**Protein abundance in photoautotrophically grown Synechocystis sp. PCC 6803 cells (1 to 187 of 2250)**

Cells of the cyanobacterium Synechocystis sp. PCC 6803 were grown in light in BG-11 mineral medium without added sugar, so they lived by photosynthesis alone. They were harvested in exponential growth and lysed whole. The material pools the wild type with five knockout strains, each lacking one regulator of carbon metabolism: the sigma factor SigE, the histidine kinases Hik8, Hik31 and Slr6041, and the response regulator Rre37. Under these conditions the strains grow about equally well.

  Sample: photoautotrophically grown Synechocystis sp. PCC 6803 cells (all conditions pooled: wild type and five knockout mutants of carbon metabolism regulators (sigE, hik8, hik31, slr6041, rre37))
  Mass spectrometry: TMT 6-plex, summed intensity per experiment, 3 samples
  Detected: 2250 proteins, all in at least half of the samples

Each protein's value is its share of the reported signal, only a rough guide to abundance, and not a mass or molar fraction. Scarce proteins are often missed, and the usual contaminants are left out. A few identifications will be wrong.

  cpcB – C-phycocyanin beta subunit  46000 ppm
  cbbL – Ribulose bisphosphate carboxylase large chain  40000 ppm
  apcA – Allophycocyanin alpha chain  17000 ppm
  cpcA – C-phycocyanin alpha subunit  17000 ppm
  tuf – Elongation factor Tu  16000 ppm
  apcE – Phycobiliprotein ApcE  16000 ppm
  apcB – Allophycocyanin beta chain  15000 ppm
  slr2094 – D-fructose 1,6-bisphosphatase class 2/sedoheptulose 1,7-bisphosphatase  12000 ppm
  cpcC2 – Phycobilisome 32.1 kDa linker polypeptide, phycocyanin-associated, rod 2  11000 ppm
  cpcC1 – Phycobilisome 32.1 kDa linker polypeptide, phycocyanin-associated, rod 1  11000 ppm
  ccmM – Carboxysome assembly protein CcmM  11000 ppm
  atpD – ATP synthase subunit beta  10000 ppm
  psaA – Photosystem I P700 chlorophyll a apoprotein A1  9600 ppm
  fbaA – Fructose-bisphosphate aldolase class 2  9600 ppm
  atpA – ATP synthase subunit alpha  8900 ppm
  groEL1 – Chaperonin GroEL 1  8600 ppm
  cpcG – Phycobilisome rod-core linker polypeptide CpcG  8400 ppm
  gap2 – Glyceraldehyde-3-phosphate dehydrogenase 2  8400 ppm
  ccmK2 – Carboxysome shell protein CcmK2  8300 ppm
  cbbS – Ribulose bisphosphate carboxylase small subunit  7600 ppm
  sll1070 – transketolase  7200 ppm
  dnaK2 – Chaperone protein DnaK2  7200 ppm
  glnA – Glutamine synthetase  7100 ppm
  cmpA – Bicarbonate-binding protein CmpA  6900 ppm
  pgk – Phosphoglycerate kinase  6600 ppm
  groEL2 – Chaperonin GroEL 2  6400 ppm
  psaD – Photosystem I reaction center subunit II  6300 ppm
  slr1198 – antioxidant protein  6200 ppm
  petH – Ferredoxin--NADP reductase  6100 ppm
  slr1963 – Orange carotenoid-binding protein  5900 ppm
  slr1513 – Membrane-associated protein slr1513  5800 ppm
  lexA – Transcription regulator LexA  5600 ppm
  ilvC – Ketol-acid reductoisomerase (NADP(+))  5300 ppm
  hup – DNA-binding protein HU  5300 ppm
  petE – Plastocyanin  4700 ppm
  sll1951 – S-layer protein  4700 ppm
  sll1621 – Peroxiredoxin sll1621  4500 ppm
  fusA – Elongation factor G 1  4500 ppm
  psaC – Photosystem I iron-sulfur center  4500 ppm
  slr0447 – periplasmic protein, ABC-type urea transport system substrate-binding protein  4400 ppm
  groES – Co-chaperonin GroES  4300 ppm
  psbO – Photosystem II extrinsic protein O  4100 ppm
  rpoC2 – DNA-directed RNA polymerase subunit beta'  4100 ppm
  glgC – Glucose-1-phosphate adenylyltransferase  4000 ppm
  psaB – Photosystem I P700 chlorophyll a apoprotein A2  4000 ppm
  sll1212 – GDP-mannose 4,6-dehydratase  4000 ppm
  prk – Phosphoribulokinase  3900 ppm
  sll0359 – Sll0359 protein  3800 ppm
  psbC – Photosystem II CP43 reaction center protein  3800 ppm
  rpsE – Small ribosomal subunit protein uS5  3700 ppm
  sll1694 – pilin polypeptide PilA1  3500 ppm
  ccmK1 – Carboxysome shell protein CcmK1  3400 ppm
  pnp – Polyribonucleotide nucleotidyltransferase  3400 ppm
  ndhH – NAD(P)H-quinone oxidoreductase subunit H  3400 ppm
  slr1855 – unknown protein  3400 ppm
  sll1734 – protein involved in low CO2-inducible, high affinity CO2 uptake  3300 ppm
  sll0020 – ATP-dependent Clp protease ATPase subunit  3300 ppm
  rplF – Large ribosomal subunit protein uL6  3200 ppm
  psbD – Photosystem II D2 protein  3100 ppm
  glnB – Nitrogen regulatory protein P-II  3000 ppm
  ndhK1 – NAD(P)H-quinone oxidoreductase subunit K 1  3000 ppm
  carB – Carbamoyl phosphate synthase large chain  3000 ppm
  apcF – Allophycocyanin subunit beta-18  3000 ppm
  psbB – Photosystem II CP47 reaction center protein  3000 ppm
  sll1130 – unknown protein  2900 ppm
  sodB – Superoxide dismutase [Fe]  2900 ppm
  trxA – Thioredoxin  2900 ppm
  serA – D-3-phosphoglycerate dehydrogenase  2800 ppm
  slr1852 – unknown protein  2800 ppm
  rplB – Large ribosomal subunit protein uL2  2700 ppm
  psaE – Photosystem I reaction center subunit IV  2600 ppm
  rpsC – Small ribosomal subunit protein uS3  2600 ppm
  sll1559 – soluble hydrogenase 42 kD subunit  2600 ppm
  tsf – Elongation factor Ts  2600 ppm
  rpoB – DNA-directed RNA polymerase subunit beta  2600 ppm
  sll0529 – Sll0529 protein  2600 ppm
  ftsH4 – ATP-dependent zinc metalloprotease FtsH 4  2500 ppm
  rplA – Large ribosomal subunit protein uL1  2400 ppm
  slr1722 – inosine-5-monophosphate dehydrogenase  2400 ppm
  rplC – Large ribosomal subunit protein uL3  2300 ppm
  apcD – Allophycocyanin subunit alpha-B  2300 ppm
  ndhI – NAD(P)H-quinone oxidoreductase subunit I  2300 ppm
  eno – Enolase  2300 ppm
  pgi – Glucose-6-phosphate isomerase  2300 ppm
  slr0453 – Probable phosphoketolase  2200 ppm
  rplI – Large ribosomal subunit protein bL9  2200 ppm
  lpdA – Dihydrolipoyl dehydrogenase  2200 ppm
  slr0006 – unknown protein  2200 ppm
  argG – Argininosuccinate synthase  2200 ppm
  cpcD – Phycobilisome 8.9 kDa linker polypeptide, phycocyanin-associated, rod  2100 ppm
  rps1A – Small ribosomal subunit protein bS1A  2100 ppm
  gnd – 6-phosphogluconate dehydrogenase, decarboxylating  2100 ppm
  psaF – Photosystem I reaction center subunit III  2100 ppm
  tig – Trigger factor  2000 ppm
  sll1536 – molybdopterin biosynthesis MoeB protein  2000 ppm
  zwf – Glucose-6-phosphate 1-dehydrogenase  2000 ppm
  sll1785 – periplasmic protein, function unknown  2000 ppm
  slr1908 – probable porin  2000 ppm
  rplL – Large ribosomal subunit protein bL12  2000 ppm
  slr1020 – sulfolipid biosynthesis protein SqdB  1900 ppm
  rplJ – Large ribosomal subunit protein uL10  1900 ppm
  rpsK – Small ribosomal subunit protein uS11  1900 ppm
  slr1367 – glycogen phosphorylase  1800 ppm
  tal – Transaldolase  1800 ppm
  psbA2/psbA1 – Photosystem II protein D1 2  1800 ppm
  sll0822 – Sll0822 protein  1800 ppm
  rpsM – Small ribosomal subunit protein uS13  1800 ppm
  rpsP – Small ribosomal subunit protein bS16  1800 ppm
  gltS – Ferredoxin-dependent glutamate synthase 2  1800 ppm
  sll1021 – Flotillin family inner membrane protein sll1021  1800 ppm
  leuS – Leucine--tRNA ligase  1700 ppm
  sll0180 – Sll0180 protein  1700 ppm
  psaL – Photosystem I reaction center subunit XI  1700 ppm
  dapL – LL-diaminopimelate aminotransferase  1700 ppm
  rplE – Large ribosomal subunit protein uL5  1700 ppm
  rpsJ – Small ribosomal subunit protein uS10  1700 ppm
  nrtA – Nitrate/nitrite binding protein NrtA  1600 ppm
  slr1841 – probable porin  1600 ppm
  ndhM – NAD(P)H-quinone oxidoreductase subunit M  1600 ppm
  slr0483 – Slr0483 protein  1600 ppm
  psbV – Photosystem II extrinsic protein V  1600 ppm
  rpsD – Small ribosomal subunit protein uS4  1600 ppm
  ilvD – Dihydroxy-acid dehydratase  1600 ppm
  sll0726 – phosphoglucomutase  1600 ppm
  secA – Protein translocase subunit SecA  1600 ppm
  aspS – Aspartate--tRNA(Asp/Asn) ligase  1600 ppm
  fusB – Elongation factor G 2  1600 ppm
  glgP – Glycogen phosphorylase  1600 ppm
  sir – Sulfite reductase [ferredoxin]  1500 ppm
  rplM – Large ribosomal subunit protein uL13  1500 ppm
  ccmK4 – Carboxysome shell protein CcmK4  1500 ppm
  rpsI – Small ribosomal subunit protein uS9  1500 ppm
  katG – Catalase-peroxidase  1500 ppm
  gltB – Ferredoxin-dependent glutamate synthase 1  1500 ppm
  hpf – Ribosome hibernation promotion factor  1500 ppm
  frr – Ribosome-recycling factor  1500 ppm
  mrgA – Protein MrgA  1400 ppm
  argJ – Arginine biosynthesis bifunctional protein ArgJ  1400 ppm
  rplO – Large ribosomal subunit protein uL15  1400 ppm
  rplN – Large ribosomal subunit protein uL14  1400 ppm
  glgB – 1,4-alpha-glucan branching enzyme GlgB  1400 ppm
  rpsG – Small ribosomal subunit protein uS7  1400 ppm
  infB – Translation initiation factor IF-2  1400 ppm
  petC2 – Cytochrome b6-f complex iron-sulfur subunit 2  1400 ppm
  rpoC1 – DNA-directed RNA polymerase subunit gamma  1400 ppm
  sat – Sulfate adenylyltransferase  1400 ppm
  rpsH – Small ribosomal subunit protein uS8  1300 ppm
  slr0657 – aspartate kinase  1300 ppm
  argZ – Bifunctional arginine dihydrolase/ornithine cyclodeaminase ArgZ  1300 ppm
  ssl2874 – Putative regulatory protein ssl2874  1300 ppm
  rpsQ – Small ribosomal subunit protein uS17  1300 ppm
  rpmB – Large ribosomal subunit protein bL28  1300 ppm
  sll0227 – Probable peptidyl-prolyl cis-trans isomerase sll0227  1300 ppm
  por – Light-dependent protochlorophyllide reductase  1300 ppm
  rpsB – Small ribosomal subunit protein uS2  1300 ppm
  acnB – Aconitate hydratase B  1300 ppm
  purL – Phosphoribosylformylglycinamidine synthase subunit PurL  1200 ppm
  pheT – Phenylalanine--tRNA ligase beta subunit  1200 ppm
  sll0518 – unknown protein  1200 ppm
  slr0559 – periplasmic binding protein of ABC transporter for natural amino acids  1200 ppm
  rpmA – Large ribosomal subunit protein bL27  1200 ppm
  rpsN – Small ribosomal subunit protein uS14  1200 ppm
  petA – Cytochrome f  1200 ppm
  rplV – Large ribosomal subunit protein uL22  1200 ppm
  slr1512 – sodium-dependent bicarbonate transporter  1200 ppm
  clpB2 – Chaperone protein ClpB 2  1200 ppm
  sll0408 – Putative thylakoid lumen peptidyl-prolyl cis-trans isomerase sll0408  1200 ppm
  sll0735 – Sll0735 protein  1200 ppm
  sll1106 – Sll1106 protein  1200 ppm
  purH – Bifunctional purine biosynthesis protein PurH  1200 ppm
  rpsL – Small ribosomal subunit protein uS12  1200 ppm
  sll1784 – periplasmic protein, function unknown  1200 ppm
  apcC – Phycobilisome 7.8 kDa linker polypeptide, allophycocyanin-associated, core  1100 ppm
  grpE – Protein GrpE  1100 ppm
  dnaK3 – Chaperone protein dnaK3  1100 ppm
  slr0244 – Slr0244 protein  1100 ppm
  sll0576 – putative sugar-nucleotide epimerase/dehydratease  1100 ppm
  rplD – Large ribosomal subunit protein uL4  1100 ppm
  sll0041 – Putative methyl-accepting chemotaxis protein sll0041  1100 ppm
  ftsZ – Cell division protein FtsZ  1100 ppm
  acsA – Acetyl-coenzyme A synthetase  1100 ppm
  petF – Ferredoxin-1  1100 ppm
  slr0552 – Slr0552 protein  1100 ppm
  murF – UDP-N-acetylmuramoyl-tripeptide--D-alanyl-D-alanine ligase  1100 ppm
  sll1665 – unknown protein  1100 ppm
  sll1583 – unknown protein  1100 ppm
  metK – S-adenosylmethionine synthase  1100 ppm

The phycocyanin beta subunit and the large RuBisCO subunit lead the list, followed by other phycobilisome components (allophycocyanins and linker polypeptides). These components make up the antenna that harvests light in cyanobacteria. Also prominent are the carboxysome proteins CcmM and CcmK2, the bicarbonate-binding protein CmpA, and Calvin cycle enzymes such as the FBPase/SBPase, aldolase, GAPDH 2, phosphoglycerate kinase and transketolase, which fits cells fixing CO2 by photosynthesis.